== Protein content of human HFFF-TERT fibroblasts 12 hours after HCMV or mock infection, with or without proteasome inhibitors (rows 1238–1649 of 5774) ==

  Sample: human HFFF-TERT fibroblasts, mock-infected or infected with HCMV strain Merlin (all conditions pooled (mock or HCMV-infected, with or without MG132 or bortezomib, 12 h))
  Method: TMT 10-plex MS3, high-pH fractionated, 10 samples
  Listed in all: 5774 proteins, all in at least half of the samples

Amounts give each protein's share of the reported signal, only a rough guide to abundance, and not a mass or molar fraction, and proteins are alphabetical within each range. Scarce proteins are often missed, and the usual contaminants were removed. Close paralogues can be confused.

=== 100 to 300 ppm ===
AATF (Protein AATF); ABCC1 (Multidrug resistance-associated protein 1); ACAA2 (3-ketoacyl-CoA thiolase, mitochondrial); ACTR1B (Beta-centractin); ADAMTS1 (A disintegrin and metalloproteinase with thrombospondin motifs 1); ADGRE5 (Adhesion G protein-coupled receptor E5); ADH1B (All-trans-retinol dehydrogenase [NAD(+)] ADH1B); AFDN (Afadin); AFG3L2 (Mitochondrial inner membrane m-AAA protease component AFG3L2); AGK (Acylglycerol kinase, mitochondrial); AGO2 (Protein argonaute-2); AGPS (Alkyldihydroxyacetonephosphate synthase, peroxisomal).
AIP (AH receptor-interacting protein); AK1 (Adenylate kinase isoenzyme 1); ALDH3A2 (Aldehyde dehydrogenase family 3 member A2); ALDH6A1 (Methylmalonate-semialdehyde/malonate-semialdehyde dehydrogenase [acylating], mitochondrial); ALDH9A1 (4-trimethylaminobutyraldehyde dehydrogenase); ANKHD1 (Ankyrin repeat and KH domain-containing protein 1); APAF1 (Apoptotic protease-activating factor 1); APRT (Adenine phosphoribosyltransferase); ARAP1 (Arf-GAP with Rho-GAP domain, ANK repeat and PH domain-containing protein 1); ARFGAP2 (ADP-ribosylation factor GTPase-activating protein 2); ARFIP1 (Arfaptin-1); ARHGAP29 (Rho GTPase-activating protein 29).
ARL2 (ADP-ribosylation factor-like protein 2); ARMT1 (Damage-control phosphatase ARMT1); ARPC4 (Actin-related protein 2/3 complex subunit 4); ARPC5 (Actin-related protein 2/3 complex subunit 5); ARPC5L (Actin-related protein 2/3 complex subunit 5-like protein); ASCC3 (Activating signal cointegrator 1 complex subunit 3); ASMTL (Probable bifunctional dTTP/UTP pyrophosphatase/methyltransferase protein); ATM (Serine-protein kinase ATM); ATP11C (Phospholipid-transporting ATPase IG); ATP12A (Potassium-transporting ATPase alpha chain 2); ATP13A1 (Endoplasmic reticulum transmembrane helix translocase); ATP2B1 (Plasma membrane calcium-transporting ATPase 1).
ATP2B2 (Plasma membrane calcium-transporting ATPase 2); ATP2C1 (Calcium-transporting ATPase type 2C member 1); ATP5F1C (ATP synthase F(1) complex subunit gamma, mitochondrial); ATP6V0A1 (V-type proton ATPase 116 kDa subunit a 1); BAG2 (BAG family molecular chaperone regulator 2); BGN (Biglycan); BLVRB (Flavin reductase (NADPH)); BRD4 (Bromodomain-containing protein 4); BRIX1 (Ribosome biogenesis protein BRX1 homolog); BTAF1 (TATA-binding protein-associated factor 172); CAMK2D (Calcium/calmodulin-dependent protein kinase type II subunit delta); CBS (Cystathionine beta-synthase).
CCDC47 (PAT complex subunit CCDC47); CCDC80 (Coiled-coil domain-containing protein 80); CCND1 (G1/S-specific cyclin-D1); CD81 (CD81 antigen); CD9 (CD9 antigen); CD99 (CD99 antigen); CDC42BPB (Serine/threonine-protein kinase MRCK beta); CDC73 (Parafibromin); CDH13 (Cadherin-13); CDK11B (Cyclin-dependent kinase 11B); CIAPIN1 (Anamorsin); CIRBP (Cold-inducible RNA-binding protein).
CLINT1 (Clathrin interactor 1); CLPX (ATP-dependent clpX-like chaperone, mitochondrial); CLUH (Clustered mitochondria protein homolog); CMPK1 (UMP-CMP kinase); CNN1 (Calponin-1); COBLL1 (Cordon-bleu protein-like 1); COG5 (Conserved oligomeric Golgi complex subunit 5); COMMD10 (COMM domain-containing protein 10); COPG2 (Coatomer subunit gamma-2); COX7A2 (Cytochrome c oxidase subunit 7A2, mitochondrial); CPSF6 (Cleavage and polyadenylation specificity factor subunit 6); CRAT (Carnitine O-acetyltransferase).
CRKL (Crk-like protein); CRYBG3 (Very large A-kinase anchor protein); CSNK1E (Casein kinase I isoform epsilon); CUL7 (Cullin-7); CYB5R2 (NADH-cytochrome b5 reductase 2); CYFIP1 (Cytoplasmic FMR1-interacting protein 1); CYP51A1 (Lanosterol 14-alpha demethylase); DAB2 (Disabled homolog 2); DAG1 (Dystroglycan 1); DARS2 (Aspartate--tRNA ligase, mitochondrial); DBN1 (Drebrin); DBNL (Drebrin-like protein).
DBP (Major DNA-binding protein) from Human cytomegalovirus; DCUN1D1 (DCN1-like protein 1); DDB2 (DNA damage-binding protein 2); DDR2 (Discoidin domain-containing receptor 2); DDX18 (ATP-dependent RNA helicase DDX18); DENR (Density-regulated protein); DERA (Deoxyribose-phosphate aldolase); DHRS7 (Dehydrogenase/reductase SDR family member 7); DHX29 (ATP-dependent RNA helicase DHX29); DHX30 (ATP-dependent RNA helicase DHX30); DHX38 (Pre-mRNA-splicing factor ATP-dependent RNA helicase PRP16); DHX8 (ATP-dependent RNA helicase DHX8).
DIP2B (Disco-interacting protein 2 homolog B); DKC1 (H/ACA ribonucleoprotein complex subunit DKC1); DNAJC7 (DnaJ homolog subfamily C member 7); DNM1 (Dynamin-1); DNMT1 (DNA (cytosine-5)-methyltransferase 1); DOCK10 (Dedicator of cytokinesis protein 10); DRG2 (Developmentally-regulated GTP-binding protein 2); DYNC2H1 (Cytoplasmic dynein 2 heavy chain 1); DYNLL1 (Dynein light chain 1, cytoplasmic); EFHD2 (EF-hand domain-containing protein D2); EHBP1 (EH domain-binding protein 1); EIF2AK2 (Interferon-induced, double-stranded RNA-activated protein kinase).
EIF2B3 (Translation initiation factor eIF2B subunit gamma); EIF2D (Eukaryotic translation initiation factor 2D); EIF3K (Eukaryotic translation initiation factor 3 subunit K); EIF4B (Eukaryotic translation initiation factor 4B); EIF6 (Eukaryotic translation initiation factor 6); ELAC2 (Zinc phosphodiesterase ELAC protein 2); ELAVL1 (ELAV-like protein 1); EMC1 (ER membrane protein complex subunit 1); ENPP1 (Ectonucleotide pyrophosphatase/phosphodiesterase family member 1); ERLIN2 (Erlin-2); ESYT2 (Extended synaptotagmin-2); ETFA (Electron transfer flavoprotein subunit alpha, mitochondrial).
EXOC6B (Exocyst complex component 6B); EXOC7 (Exocyst complex component 7); EXOSC10 (Exosome complex component 10); FADS2 (Acyl-CoA 6-desaturase); FAH (Fumarylacetoacetase); FAHD1 (Oxaloacetate tautomerase FAHD1, mitochondrial); FARP1 (FERM, ARHGEF and pleckstrin domain-containing protein 1); FAU (Ubiquitin-like FUBI-ribosomal protein eS30 fusion protein); FEN1 (Flap endonuclease 1); FKBP15 (FK506-binding protein 15); FKBP8 (Peptidyl-prolyl cis-trans isomerase FKBP8); FNDC3B (Fibronectin type III domain-containing protein 3B).
FUBP1 (Far upstream element-binding protein 1); GABPA (GA-binding protein alpha chain); gB (Envelope glycoprotein B) from Human cytomegalovirus; GEMIN5 (Gem-associated protein 5); GET3 (ATPase GET3); GFM1 (Elongation factor G, mitochondrial); GFM2 (Ribosome-releasing factor 2, mitochondrial); GGH (Gamma-glutamyl hydrolase); GLRX (Glutaredoxin-1); GLYR1 (Cytokine-like nuclear factor N-PAC); GNL3 (Guanine nucleotide-binding protein-like 3); GNPDA1 (Glucosamine-6-phosphate deaminase 1).
GNPNAT1 (Glucosamine 6-phosphate N-acetyltransferase); GOLGA2 (Golgin subfamily A member 2); GOLGA5 (Golgin subfamily A member 5); GOLPH3 (Golgi phosphoprotein 3); GOPC (Golgi-associated PDZ and coiled-coil motif-containing protein); GSR (Glutathione reductase, mitochondrial); GSS (Glutathione synthetase); HADH (Hydroxyacyl-coenzyme A dehydrogenase, mitochondrial); HARS1 (Histidine--tRNA ligase, cytoplasmic); HCFC1 (Host cell factor 1); HECTD1 (E3 ubiquitin-protein ligase HECTD1); HMGB3 (High mobility group protein B3).
HMGCL (Hydroxymethylglutaryl-CoA lyase, mitochondrial); HMOX2 (Heme oxygenase 2); HS1BP3 (HCLS1-binding protein 3); HSPA13 (Heat shock 70 kDa protein 13); HSPA14 (Heat shock 70 kDa protein 14); HSPA4L (Heat shock 70 kDa protein 4L); HSPE1 (10 kDa heat shock protein, mitochondrial); HTRA1 (Serine protease HTRA1); HYPK (Huntingtin-interacting protein K); IAH1 (Isoamyl acetate-hydrolyzing esterase 1 homolog); IARS2 (Isoleucine--tRNA ligase, mitochondrial); IDI1 (Isopentenyl-diphosphate Delta-isomerase 1).
IFIH1 (Interferon-induced helicase C domain-containing protein 1); IKBKB (Inhibitor of nuclear factor kappa-B kinase subunit beta); IL6ST (Interleukin-6 receptor subunit beta); ILVBL (2-hydroxyacyl-CoA lyase 2); IMPA1 (Inositol monophosphatase 1); ITGA5 (Integrin alpha-5); ITPRIP (Inositol 1,4,5-trisphosphate receptor-interacting protein); KDM1A (Lysine-specific histone demethylase 1A); KHDRBS1 (KH domain-containing, RNA-binding, signal transduction-associated protein 1); KPNA4 (Importin subunit alpha-3); KRR1 (KRR1 small subunit processome component homolog); KRT8 (Keratin, type II cytoskeletal 8).
LAMP1 (Lysosome-associated membrane glycoprotein 1); LIMS1 (LIM and senescent cell antigen-like-containing domain protein 1); LMAN1 (Protein ERGIC-53); LSM2 (U6 snRNA-associated Sm-like protein LSm2); LSM4 (U6 snRNA-associated Sm-like protein LSm4); LTN1 (E3 ubiquitin-protein ligase listerin); MAPKAPK2 (MAP kinase-activated protein kinase 2); MCFD2 (Multiple coagulation factor deficiency protein 2); MESD (LRP chaperone MESD); MICAL1 ([F-actin]-monooxygenase MICAL1); MOV10 (Helicase MOV-10); MPI (Mannose-6-phosphate isomerase).
MRC2 (C-type mannose receptor 2); MRPL12 (Large ribosomal subunit protein bL12m); MRPS9 (Small ribosomal subunit protein uS9m); MRTO4 (mRNA turnover protein 4 homolog); MSH2 (DNA mismatch repair protein Msh2); MTCL2 (Microtubule cross-linking factor 2); MYCBP2 (E3 ubiquitin-protein ligase MYCBP2); MYL6B (Myosin light chain 6B); MYL9 (Myosin regulatory light polypeptide 9); MZT2B (Mitotic-spindle organizing protein 2B); NAGK (N-acetyl-D-glucosamine kinase); NANS (N-acetylneuraminate-9-phosphate synthase).
NASP (Nuclear autoantigenic sperm protein); NBAS (NBAS subunit of NRZ tethering complex); NCBP1 (Nuclear cap-binding protein subunit 1); NDRG3 (Protein NDRG3); NEFM (Neurofilament medium polypeptide); NELFA (Negative elongation factor A); NEXN (Nexilin); NFAT5 (Nuclear factor of activated T-cells 5); NIBAN1 (Protein Niban 1); NIPSNAP3A (Protein NipSnap homolog 3A); NOC3L (Nucleolar complex protein 3 homolog); NOL11 (Nucleolar protein 11).
NOP2 (28S rRNA (cytosine(4447)-C(5))-methyltransferase); NOTCH2 (Neurogenic locus notch homolog protein 2); NSDHL (Sterol-4-alpha-carboxylate 3-dehydrogenase, decarboxylating); NUDT21 (Cleavage and polyadenylation specificity factor subunit 5); NUP133 (Nuclear pore complex protein Nup133); NUP62 (Nuclear pore glycoprotein p62); NXF1 (Nuclear RNA export factor 1); NXN (Nucleoredoxin); OSBP (Oxysterol-binding protein 1); OXCT1 (Succinyl-CoA:3-ketoacid coenzyme A transferase 1, mitochondrial); OXSR1 (Serine/threonine-protein kinase OSR1); PACS1 (Phosphofurin acidic cluster sorting protein 1).
PAK1IP1 (p21-activated protein kinase-interacting protein 1); PCYOX1 (Prenylcysteine oxidase 1); PDHB (Pyruvate dehydrogenase E1 component subunit beta, mitochondrial); PDIA5 (Protein disulfide-isomerase A5); PES1 (Pescadillo homolog); PEX5 (Peroxisomal targeting signal 1 receptor); PGK2 (Phosphoglycerate kinase 2); PGLS (6-phosphogluconolactonase); PHB2 (Prohibitin-2); PHPT1 (14 kDa phosphohistidine phosphatase); PIK3CA (Phosphatidylinositol 4,5-bisphosphate 3-kinase catalytic subunit alpha isoform); PLCB1 (1-phosphatidylinositol 4,5-bisphosphate phosphodiesterase beta-1).
PLCB3 (1-phosphatidylinositol 4,5-bisphosphate phosphodiesterase beta-3); PLPBP (Pyridoxal phosphate homeostasis protein); PLXNA1 (Plexin-A1); PNP (Purine nucleoside phosphorylase); PNPT1 (Polyribonucleotide nucleotidyltransferase 1, mitochondrial); POGLUT3 (Protein O-glucosyltransferase 3); POLD1 (DNA polymerase delta catalytic subunit); POLR1A (DNA-directed RNA polymerase I subunit RPA1); POP1 (Ribonucleases P/MRP protein subunit POP1); PPA2 (Inorganic pyrophosphatase 2, mitochondrial); PPIC (Peptidyl-prolyl cis-trans isomerase C); PPIL4 (Peptidyl-prolyl cis-trans isomerase-like 4).
PPME1 (Protein phosphatase methylesterase 1); PPP1CB (Serine/threonine-protein phosphatase PP1-beta catalytic subunit); PPP2CB (Serine/threonine-protein phosphatase 2A catalytic subunit beta isoform); PPP2R1B (Serine/threonine-protein phosphatase 2A 65 kDa regulatory subunit A beta isoform); PPP2R5D (Serine/threonine-protein phosphatase 2A 56 kDa regulatory subunit delta isoform); PPP3R1 (Calcineurin subunit B type 1); PPP4R1 (Serine/threonine-protein phosphatase 4 regulatory subunit 1); PRIM2 (DNA primase large subunit); PRPF31 (U4/U6 small nuclear ribonucleoprotein Prp31); PRPS2 (Ribose-phosphate pyrophosphokinase 2); PRPSAP2 (Phosphoribosyl pyrophosphate synthase-associated protein 2); PRRC2C (Protein PRRC2C).
PSMB5 (Proteasome subunit beta type-5); PSMD10 (26S proteasome non-ATPase regulatory subunit 10); PSMD14 (26S proteasome non-ATPase regulatory subunit 14); PSMD4 (26S proteasome non-ATPase regulatory subunit 4); PSMD7 (26S proteasome non-ATPase regulatory subunit 7); PTCD3 (Small ribosomal subunit protein mS39); PTGES2 (Prostaglandin E synthase 2); PTPA (Serine/threonine-protein phosphatase 2A activator); PTPN11 (Tyrosine-protein phosphatase non-receptor type 11); PTPN23 (Tyrosine-protein phosphatase non-receptor type 23); RAB10 (Ras-related protein Rab-10); RAB11FIP5 (Rab11 family-interacting protein 5).
RAB2B (Ras-related protein Rab-2B); RAB34 (Ras-related protein Rab-34); RABGAP1 (Rab GTPase-activating protein 1); RAC1 (Ras-related C3 botulinum toxin substrate 1); RAVER1 (Ribonucleoprotein PTB-binding 1); RB1CC1 (RB1-inducible coiled-coil protein 1); RBM28 (RNA-binding protein 28); RBM8A (RNA-binding protein 8A); RBPMS (RNA-binding protein with multiple splicing); RCC1 (Regulator of chromosome condensation); RCOR1 (REST corepressor 1); REXO2 (Oligoribonuclease, mitochondrial).
RGPD5 (RANBP2-like and GRIP domain-containing protein 5/6); RGS10 (Regulator of G-protein signaling 10); RHOB (Rho-related GTP-binding protein RhoB); RIC8A (Chaperone Ric-8A); RIPK1 (Receptor-interacting serine/threonine-protein kinase 1); RIPOR1 (Rho family-interacting cell polarization regulator 1); RNMT (mRNA cap guanine-N(7) methyltransferase); RPAP3 (RNA polymerase II-associated protein 3); RPL12 (Large ribosomal subunit protein uL11); RPL15 (Large ribosomal subunit protein eL15); RPL27 (Large ribosomal subunit protein eL27); RPL27A (Large ribosomal subunit protein uL15).
RPL34 (Large ribosomal subunit protein eL34); RPL36AL (Ribosomal protein eL42-like); RPRD1B (Regulation of nuclear pre-mRNA domain-containing protein 1B); RPS27 (Small ribosomal subunit protein eS27); RPS28 (Small ribosomal subunit protein eS28); RSF1 (Remodeling and spacing factor 1); RSL1D1 (Ribosomal L1 domain-containing protein 1); RUFY2 (RUN and FYVE domain-containing protein 2); SAFB2 (Scaffold attachment factor B2); SAMD9 (Sterile alpha motif domain-containing protein 9); SAMHD1 (Deoxynucleoside triphosphate triphosphohydrolase SAMHD1); SCAF4 (SR-related and CTD-associated factor 4).
SCCPDH (Saccharopine dehydrogenase-like oxidoreductase); SCD (Stearoyl-CoA desaturase); SCRN1 (Secernin-1); SDHB (Succinate dehydrogenase [ubiquinone] iron-sulfur subunit, mitochondrial); SEC16A (Protein transport protein Sec16A); SEC24B (Protein transport protein Sec24B); SERBP1 (SERPINE1 mRNA-binding protein 1); SERPINB1 (Leukocyte elastase inhibitor); SERPINB8 (Serpin B8); SF1 (Splicing factor 1); SFXN1 (Sideroflexin-1); SH2D4A (SH2 domain-containing protein 4A).
SH3BGRL (Adapter SH3BGRL); SIN3A (Paired amphipathic helix protein Sin3a); SKIC2 (Superkiller complex protein 2); SLC16A3 (Monocarboxylate transporter 4); SLIT2 (Slit homolog 2 protein); SMARCA4 (SWI/SNF-related matrix-associated actin-dependent regulator of chromatin subfamily A member 4); SNAP23 (Synaptosomal-associated protein 23); SNX12 (Sorting nexin-12); SNX18 (Sorting nexin-18); SNX2 (Sorting nexin-2); SOD2 (Superoxide dismutase [Mn], mitochondrial); SON (Protein SON).
SPATS2L (SPATS2-like protein); SPTLC1 (Serine palmitoyltransferase 1); SQLE (Squalene monooxygenase); SREK1 (Splicing regulatory glutamine/lysine-rich protein 1); SRP19 (Signal recognition particle 19 kDa protein); SRP9 (Signal recognition particle 9 kDa protein); SRPK2 (SRSF protein kinase 2); SRSF3 (Serine/arginine-rich splicing factor 3); SRSF4 (Serine/arginine-rich splicing factor 4); SSBP1 (Single-stranded DNA-binding protein, mitochondrial); SSR1 (Translocon-associated protein subunit alpha); ST13P5 (Putative protein FAM10A5).
STAG2 (Cohesin subunit SA-2); STAT6 (Signal transducer and activator of transcription 6); STOM (Stomatin); STXBP1 (Syntaxin-binding protein 1); SUB1 (Activated RNA polymerase II transcriptional coactivator p15); SUCLA2 (Succinate--CoA ligase [ADP-forming] subunit beta, mitochondrial); SUGT1 (Protein SGT1 homolog); SYNJ2 (Synaptojanin-2); SYNM (Synemin); TASOR (Protein TASOR); TBC1D13 (TBC1 domain family member 13); TBC1D15 (TBC1 domain family member 15).
TBC1D5 (TBC1 domain family member 5); TBCB (Tubulin-folding cofactor B); TDRD7 (Tudor domain-containing protein 7); THRAP3 (Thyroid hormone receptor-associated protein 3); TIMM10 (Mitochondrial import inner membrane translocase subunit Tim10); TJP2 (Tight junction protein 2); TMED2 (Transmembrane emp24 domain-containing protein 2); TNIK (TRAF2 and NCK-interacting protein kinase); TNPO2 (Transportin-2); TNS1 (Tensin-1); TNS2 (Tensin-2); TOMM70 (Mitochondrial import receptor subunit TOM70).
TRAP1 (Heat shock protein 75 kDa, mitochondrial); TRIM26 (Tripartite motif-containing protein 26); TRIP13 (Pachytene checkpoint protein 2 homolog); TRMT10C (tRNA methyltransferase 10 homolog C); TTLL12 (Tubulin--tyrosine ligase-like protein 12); TUBB2A (Tubulin beta-2A chain); UAP1L1 (UDP-N-acetylhexosamine pyrophosphorylase-like protein 1); UBE2O ((E3-independent) E2 ubiquitin-conjugating enzyme); UBE2V1 (Ubiquitin-conjugating enzyme E2 variant 1); UFD1 (Ubiquitin recognition factor in ER-associated degradation protein 1); UMPS (Uridine 5'-monophosphate synthase); UNC45A (Protein unc-45 homolog A).
UPP1 (Uridine phosphorylase 1); UQCRC2 (Cytochrome b-c1 complex subunit 2, mitochondrial); USP39 (Ubiquitin carboxyl-terminal hydrolase 39); UTP14A (U3 small nucleolar RNA-associated protein 14 homolog A); UTP18 (U3 small nucleolar RNA-associated protein 18 homolog); VAC14 (Protein VAC14 homolog); VASP (Vasodilator-stimulated phosphoprotein); VPS33A (Vacuolar protein sorting-associated protein 33A); VPS35L (VPS35 endosomal protein-sorting factor-like); VPS39 (Vam6/Vps39-like protein); VPS41 (Vacuolar protein sorting-associated protein 41 homolog); VPS4B (Vacuolar protein sorting-associated protein 4B).
VPS50 (Syndetin); WAPL (Wings apart-like protein homolog); WASHC2C (WASH complex subunit 2C); WASHC4 (WASH complex subunit 4); WASL (Actin nucleation-promoting factor WASL); WDR3 (WD repeat-containing protein 3); WDR44 (WD repeat-containing protein 44); WFS1 (Wolframin); WNK1 (Serine/threonine-protein kinase WNK1); WTAP (Pre-mRNA-splicing regulator WTAP); XPNPEP1 (Xaa-Pro aminopeptidase 1); XPO5 (Exportin-5).
YLPM1 (YLP motif-containing protein 1); ZC3H15 (Zinc finger CCCH domain-containing protein 15); ZFYVE16 (Zinc finger FYVE domain-containing protein 16); ZMPSTE24 (CAAX prenyl protease 1 homolog).